# Tmem181b-ps (Predicted gene, 547127) in Mus musculus

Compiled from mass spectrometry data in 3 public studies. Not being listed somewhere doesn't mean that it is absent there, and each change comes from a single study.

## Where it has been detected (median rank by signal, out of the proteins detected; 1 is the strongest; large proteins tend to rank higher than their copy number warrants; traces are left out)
- ML-1 cells; no. 4200 of 7000 (1 study)
- fibroblasts; no. 4600 of 7900 (1 study)
- thalamus; no. 5800 of 8800 (1 study)